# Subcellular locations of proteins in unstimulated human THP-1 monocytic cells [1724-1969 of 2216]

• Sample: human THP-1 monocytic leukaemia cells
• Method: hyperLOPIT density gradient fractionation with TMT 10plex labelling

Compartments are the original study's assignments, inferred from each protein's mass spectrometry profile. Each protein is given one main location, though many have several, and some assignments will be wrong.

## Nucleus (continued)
gene,accession,protein name,note
ASH2L,Q9UBL3,Set1/Ash2 histone methyltransferase complex subunit ASH2,
ATXN2,Q99700,Ataxin-2,UniProt's location: cytoplasm
BCAS2,O75934,Pre-mRNA-splicing factor SPF27,
BCLAF1,Q9NYF8,Bcl-2-associated transcription factor 1,
BUB3,O43684,Mitotic checkpoint protein BUB3,
BUD31,P41223,Protein BUD31 homolog,
C8orf33,Q9H7E9,UPF0488 protein C8orf33,
CAPRIN1,Q14444,Caprin-1,UniProt's location: cytoplasm and cytoplasmic ribonucleoprotein granule
CBX3,Q13185,Chromobox protein homolog 3,
CCDC137,Q6PK04,Coiled-coil domain-containing protein 137,
CCDC86,Q9H6F5,Coiled-coil domain-containing protein 86,
CD2BP2,O95400,CD2 antigen cytoplasmic tail-binding protein 2,
CDC5L,Q99459,Cell division cycle 5-like protein,
CDC73,Q6P1J9,Parafibromin,
CDK1,P06493,Cyclin-dependent kinase 1,
CDK2,P24941,Cyclin-dependent kinase 2,
CEBPZ,Q03701,CCAAT/enhancer-binding protein zeta,
CEP131,Q9UPN4,Centrosomal protein of 131 kDa,UniProt's location: cytoplasm and cytoskeleton
CHERP,Q8IWX8,Calcium homeostasis endoplasmic reticulum protein,UniProt's location: cytoplasm and perinuclear region
CHTF18,Q8WVB6,Chromosome transmission fidelity protein 18 homolog,
CIRBP,Q14011,Cold-inducible RNA-binding protein,
COL9A2,Q14055,Collagen alpha-2(IX) chain,UniProt's location: secreted and extracellular space
CPSF1,Q10570,Cleavage and polyadenylation specificity factor subunit 1,
CPSF2,Q9P2I0,Cleavage and polyadenylation specificity factor subunit 2,
CPSF6,Q16630,Cleavage and polyadenylation specificity factor subunit 6,
CPSF7,Q8N684,Cleavage and polyadenylation specificity factor subunit 7,
CROCC,Q5TZA2,Rootletin,UniProt's location: cytoplasm and cytoskeleton
CRYZL1,O95825,Quinone oxidoreductase-like protein 1,UniProt's location: early endosome
CSTF3,Q12996,Cleavage stimulation factor subunit 3,
CUL3,Q13618,Cullin-3,
DAPK3,O43293,Death-associated protein kinase 3,
DCP2,Q8IU60,m7GpppN-mRNA hydrolase,
DDX1,Q92499,ATP-dependent RNA helicase DDX1,
DDX10,Q13206,Probable ATP-dependent RNA helicase DDX10,
DDX23,Q9BUQ8,Probable ATP-dependent RNA helicase DDX23,
DDX24,Q9GZR7,ATP-dependent RNA helicase DDX24,
DDX39A,O00148,ATP-dependent RNA helicase DDX39A,
DDX39B,Q13838,Spliceosome RNA helicase DDX39B,
DDX3X,O00571,ATP-dependent RNA helicase DDX3X,
DDX3Y,O15523,ATP-dependent RNA helicase DDX3Y,
DDX42,Q86XP3,ATP-dependent RNA helicase DDX42,
DDX46,Q7L014,Probable ATP-dependent RNA helicase DDX46,
DDX47,Q9H0S4,Probable ATP-dependent RNA helicase DDX47,
DDX5,P17844,Probable ATP-dependent RNA helicase DDX5,
DDX50,Q9BQ39,ATP-dependent RNA helicase DDX50,
DDX6,P26196,Probable ATP-dependent RNA helicase DDX6,
DENR,O43583,Density-regulated protein,UniProt's location: cytoplasm
DHX15,O43143,ATP-dependent RNA helicase DHX15,
DHX36,Q9H2U1,ATP-dependent DNA/RNA helicase DHX36,
DHX9,Q08211,ATP-dependent RNA helicase A,
DNAJC17,Q9NVM6,DnaJ homolog subfamily C member 17,
DNAJC8,O75937,DnaJ homolog subfamily C member 8,
DYRK1A,Q13627,Dual specificity tyrosine-phosphorylation-regulated kinase 1A,
ECPAS,Q5VYK3,Proteasome adapter and scaffold protein ECM29,
EEF1A1,P68104,Elongation factor 1-alpha 1,
EEF1A2,Q05639,Elongation factor 1-alpha 2,UniProt's location: endoplasmic reticulum
EEFSEC,P57772,Selenocysteine-specific elongation factor,
EFTUD2,Q15029,116 kDa U5 small nuclear ribonucleoprotein component,
EGLN1,Q9GZT9,Egl nine homolog 1,
EIF2A,Q9BY44,Eukaryotic translation initiation factor 2A,
EIF2AK2,P19525,"Interferon-induced, double-stranded RNA-activated protein kinase",
EIF2S1,P05198,Eukaryotic translation initiation factor 2 subunit 1,UniProt's location: cytoplasm and stress granule
EIF2S2,P20042,Eukaryotic translation initiation factor 2 subunit 2,UniProt's location: cytoplasm and cytosol
EIF2S3,P41091,Eukaryotic translation initiation factor 2 subunit 3,UniProt's location: cytoplasm and cytosol
EIF4A3,P38919,Eukaryotic initiation factor 4A-III,
EIF4G3,O43432,Eukaryotic translation initiation factor 4 gamma 3,
ELAVL1,Q15717,ELAV-like protein 1,
ERH,P84090,Enhancer of rudimentary homolog,
EXOSC10,Q01780,Exosome complex component 10,
EXOSC4,Q9NPD3,Exosome complex component RRP41,
EXOSC6,Q5RKV6,Exosome complex component MTR3,
EXOSC7,Q15024,Exosome complex component RRP42,
FAM120A,Q9NZB2,Constitutive coactivator of PPAR-gamma-like protein 1,UniProt's location: cytoplasm and cell membrane
FAM98B,Q52LJ0,Protein FAM98B,
FARSB,Q9NSD9,Phenylalanine--tRNA ligase beta subunit,UniProt's location: cytoplasm
FEN1,P39748,Flap endonuclease 1,
FUBP3,Q96I24,Far upstream element-binding protein 3,
FUS,P35637,RNA-binding protein FUS,
G3BP1,Q13283,Ras GTPase-activating protein-binding protein 1,
GNL2,Q13823,Nucleolar GTP-binding protein 2,
GOLGA2,Q08379,Golgin subfamily A member 2,UniProt's location: Golgi and endoplasmic reticulum
GPATCH4,Q5T3I0,G patch domain-containing protein 4,
GRWD1,Q9BQ67,Glutamate-rich WD repeat-containing protein 1,
GTF2F1,P35269,General transcription factor IIF subunit 1,
GTF3C3,Q9Y5Q9,General transcription factor 3C polypeptide 3,
GTPBP1,O00178,GTP-binding protein 1,UniProt's location: cytoplasm
HAUS6,Q7Z4H7,HAUS augmin-like complex subunit 6,UniProt's location: cytoplasm and cytoskeleton
HBA1,P69905,Hemoglobin subunit alpha,
HDAC2,Q92769,Histone deacetylase 2,
HNRNPA0,Q13151,Heterogeneous nuclear ribonucleoprotein A0,
HNRNPA2B1,P22626,Heterogeneous nuclear ribonucleoproteins A2/B1,
HNRNPA3,P51991,Heterogeneous nuclear ribonucleoprotein A3,
HNRNPAB,Q99729,Heterogeneous nuclear ribonucleoprotein A/B,
HNRNPC,P07910,Heterogeneous nuclear ribonucleoproteins C1/C2,
HNRNPL,P14866,Heterogeneous nuclear ribonucleoprotein L,
HNRNPM,P52272,Heterogeneous nuclear ribonucleoprotein M,
HNRNPR,O43390,Heterogeneous nuclear ribonucleoprotein R,
HNRNPU,Q00839,Heterogeneous nuclear ribonucleoprotein U,
HNRNPUL1,Q9BUJ2,Heterogeneous nuclear ribonucleoprotein U-like protein 1,
HNRNPUL2,Q1KMD3,Heterogeneous nuclear ribonucleoprotein U-like protein 2,
IGF2BP2,Q9Y6M1,Insulin-like growth factor 2 mRNA-binding protein 2,
IK,Q13123,Protein Red,
ILF2,Q12905,Interleukin enhancer-binding factor 2,
ILF3,Q12906,Interleukin enhancer-binding factor 3,
ILKAP,Q9H0C8,Integrin-linked kinase-associated serine/threonine phosphatase 2C,UniProt's location: cytoplasm
INTS1,Q8N201,Integrator complex subunit 1,
INTS13,Q9NVM9,Integrator complex subunit 13,
INTS14,Q96SY0,Integrator complex subunit 14,
INTS3,Q68E01,Integrator complex subunit 3,
KBTBD11,O94819,Kelch repeat and BTB domain-containing protein 11,
KDM1A,O60341,Lysine-specific histone demethylase 1A,
KIF11,P52732,Kinesin-like protein KIF11,UniProt's location: cytoplasm and cytoskeleton
KRI1,Q8N9T8,Protein KRI1 homolog,
LARP4B,Q92615,La-related protein 4B,UniProt's location: cytoplasm and cytosol
LARP7,Q4G0J3,La-related protein 7,
LSM12,Q3MHD2,Protein LSM12,UniProt's location: cytoplasm
LSM14A,Q8ND56,Protein LSM14 homolog A,UniProt's location: cytoplasm and p-body
LSM14B,Q9BX40,Protein LSM14 homolog B,UniProt's location: cytoplasm and cytoplasmic ribonucleoprotein granule
LUC7L,Q9NQ29,Putative RNA-binding protein Luc7-like 1,
LUC7L2,Q9Y383,Putative RNA-binding protein Luc7-like 2,
MAGEB2,O15479,Melanoma-associated antigen B2,
MATR3,P43243,Matrin-3,
MDN1,Q9NU22,Midasin,
MED15,Q96RN5,Mediator of RNA polymerase II transcription subunit 15,
MRTO4,Q9UKD2,mRNA turnover protein 4 homolog,
MSH2,P43246,DNA mismatch repair protein Msh2,
MTA2,O94776,Metastasis-associated protein MTA2,
MTREX,P42285,Exosome RNA helicase MTR4,
MYH9,P35579,Myosin-9,UniProt's location: cytoplasm and cytoskeleton
NCBP1,Q09161,Nuclear cap-binding protein subunit 1,
NELFE,P18615,Negative elongation factor E,
NEMF,O60524,Ribosome quality control complex subunit NEMF,
NFX1,Q12986,Transcriptional repressor NF-X1,
NMT1,P30419,Glycylpeptide N-tetradecanoyltransferase 1,UniProt's location: cytoplasm and cytosol
NONO,Q15233,Non-POU domain-containing octamer-binding protein,
NOSIP,Q9Y314,Nitric oxide synthase-interacting protein,
NSUN5,Q96P11,28S rRNA (cytosine-C(5))-methyltransferase,
NUDT21,O43809,Cleavage and polyadenylation specificity factor subunit 5,
NUP153,P49790,Nuclear pore complex protein Nup153,
NUP155,O75694,Nuclear pore complex protein Nup155,
NUP205,Q92621,Nuclear pore complex protein Nup205,
NUP214,P35658,Nuclear pore complex protein Nup214,
NUP54,Q7Z3B4,Nucleoporin p54,
NUP88,Q99567,Nuclear pore complex protein Nup88,
NUP93,Q8N1F7,Nuclear pore complex protein Nup93,
NUP98,P52948,Nuclear pore complex protein Nup98-Nup96,
NXF1,Q9UBU9,Nuclear RNA export factor 1,
OGT,O15294,UDP-N-acetylglucosamine--peptide N-acetylglucosaminyltransferase 110 kDa subunit,
PA2G4,Q9UQ80,Proliferation-associated protein 2G4,
PABPC1,P11940,Polyadenylate-binding protein 1,
PABPC4,Q13310,Polyadenylate-binding protein 4,UniProt's location: cytoplasm
PBDC1,Q9BVG4,Protein PBDC1,
PCM1,Q15154,Pericentriolar material 1 protein,UniProt's location: cytoplasm and cytoskeleton
PELO,Q9BRX2,Protein pelota homolog,UniProt's location: cytoplasm
PES1,O00541,Pescadillo homolog,
PHF5A,Q7RTV0,PHD finger-like domain-containing protein 5A,
PLRG1,O43660,Pleiotropic regulator 1,
PNN,Q9H307,Pinin,
PNO1,Q9NRX1,RNA-binding protein PNO1,
POLDIP3,Q9BY77,Polymerase delta-interacting protein 3,
POLR1C,O15160,DNA-directed RNA polymerases I and III subunit RPAC1,
POLR2A,P24928,DNA-directed RNA polymerase II subunit RPB1,
POLR2E,P19388,"DNA-directed RNA polymerases I, II, and III subunit RPABC1",
POP1,Q99575,Ribonucleases P/MRP protein subunit POP1,
PPIG,Q13427,Peptidyl-prolyl cis-trans isomerase G,
PPIL1,Q9Y3C6,Peptidyl-prolyl cis-trans isomerase-like 1,
PRKDC,P78527,DNA-dependent protein kinase catalytic subunit,
PRPF19,Q9UMS4,Pre-mRNA-processing factor 19,
PRPF3,O43395,U4/U6 small nuclear ribonucleoprotein Prp3,
PRPF31,Q8WWY3,U4/U6 small nuclear ribonucleoprotein Prp31,
PRPF38B,Q5VTL8,Pre-mRNA-splicing factor 38B,
PRPF40A,O75400,Pre-mRNA-processing factor 40 homolog A,
PRPF6,O94906,Pre-mRNA-processing factor 6,
PRPF8,Q6P2Q9,Pre-mRNA-processing-splicing factor 8,
PSPC1,Q8WXF1,Paraspeckle component 1,
PTBP1,P26599,Polypyrimidine tract-binding protein 1,
PTBP3,O95758,Polypyrimidine tract-binding protein 3,
PUM3,Q15397,Pumilio homolog 3,
RAD50,Q92878,DNA repair protein RAD50,
RAE1,P78406,mRNA export factor RAE1,
RALY,Q9UKM9,RNA-binding protein Raly,
RBBP6,Q7Z6E9,E3 ubiquitin-protein ligase RBBP6,
RBM10,P98175,RNA-binding protein 10,
RBM15,Q96T37,RNA-binding protein 15,
RBM17,Q96I25,Splicing factor 45,
RBM22,Q9NW64,Pre-mRNA-splicing factor RBM22,
RBM25,P49756,RNA-binding protein 25,
RBM3,P98179,RNA-binding protein 3,
RBM33,Q96EV2,RNA-binding protein 33,
RBM39,Q14498,RNA-binding protein 39,
RFC2,P35250,Replication factor C subunit 2,
RFC3,P40938,Replication factor C subunit 3,
RFC4,P35249,Replication factor C subunit 4,
RFC5,P40937,Replication factor C subunit 5,
RNF20,Q5VTR2,E3 ubiquitin-protein ligase BRE1A,
RNF213,Q63HN8,E3 ubiquitin-protein ligase RNF213,UniProt's location: cytoplasm and cytosol
RNF40,O75150,E3 ubiquitin-protein ligase BRE1B,
RNGTT,O60942,mRNA-capping enzyme,
RNPS1,Q15287,RNA-binding protein with serine-rich domain 1,
RPAP3,Q9H6T3,RNA polymerase II-associated protein 3,
RPRD1B,Q9NQG5,Regulation of nuclear pre-mRNA domain-containing protein 1B,
RSRC2,Q7L4I2,Arginine/serine-rich coiled-coil protein 2,
RTCB,Q9Y3I0,RNA-splicing ligase RtcB homolog,
RTF2,Q9BY42,Replication termination factor 2,
SAFB,Q15424,Scaffold attachment factor B1,
SAP18,O00422,Histone deacetylase complex subunit SAP18,
SARNP,P82979,SAP domain-containing ribonucleoprotein,
SART1,O43290,U4/U6.U5 tri-snRNP-associated protein 1,
SCAF1,Q9H7N4,"Splicing factor, arginine/serine-rich 19",
SCAF4,O95104,SR-related and CTD-associated factor 4,
SEH1L,Q96EE3,Nucleoporin SEH1,
SF3A1,Q15459,Splicing factor 3A subunit 1,
SF3A2,Q15428,Splicing factor 3A subunit 2,
SF3A3,Q12874,Splicing factor 3A subunit 3,
SF3B1,O75533,Splicing factor 3B subunit 1,
SF3B2,Q13435,Splicing factor 3B subunit 2,
SF3B3,Q15393,Splicing factor 3B subunit 3,
SF3B5,Q9BWJ5,Splicing factor 3B subunit 5,
SF3B6,Q9Y3B4,Splicing factor 3B subunit 6,
SFPQ,P23246,"Splicing factor, proline- and glutamine-rich",
SKIC2,Q15477,Superkiller complex protein 2,
SLTM,Q9NWH9,SAFB-like transcription modulator,
SMAP2,Q8WU79,Stromal membrane-associated protein 2,UniProt's location: cytoplasm
SMN1,Q16637,Survival motor neuron protein,
SMU1,Q2TAY7,WD40 repeat-containing protein SMU1,
SNRNP200,O75643,U5 small nuclear ribonucleoprotein 200 kDa helicase,
SNRNP70,P08621,U1 small nuclear ribonucleoprotein 70 kDa,
SNRPA,P09012,U1 small nuclear ribonucleoprotein A,
SNRPA1,P09661,U2 small nuclear ribonucleoprotein A',
SNRPB,P14678,Small nuclear ribonucleoprotein-associated proteins B and B',
SNRPB2,P08579,U2 small nuclear ribonucleoprotein B'',
SNRPD2,P62316,Small nuclear ribonucleoprotein Sm D2,
SNRPD3,P62318,Small nuclear ribonucleoprotein Sm D3,
SNW1,Q13573,SNW domain-containing protein 1,
SORD,Q00796,Sorbitol dehydrogenase,UniProt's location: mitochondrion and cell projection
SRP54,P61011,Signal recognition particle subunit SRP54,
SRP72,O76094,Signal recognition particle subunit SRP72,UniProt's location: cytoplasm and endoplasmic reticulum
SRP9,P49458,Signal recognition particle 9 kDa protein,UniProt's location: cytoplasm
SRPK1,Q96SB4,SRSF protein kinase 1,
SRRM1,Q8IYB3,Serine/arginine repetitive matrix protein 1,
SRRM2,Q9UQ35,Serine/arginine repetitive matrix protein 2,
SRRT,Q9BXP5,Serrate RNA effector molecule homolog,
SRSF1,Q07955,Serine/arginine-rich splicing factor 1,
SRSF3,P84103,Serine/arginine-rich splicing factor 3,
SRSF6,Q13247,Serine/arginine-rich splicing factor 6,
SRSF7,Q16629,Serine/arginine-rich splicing factor 7,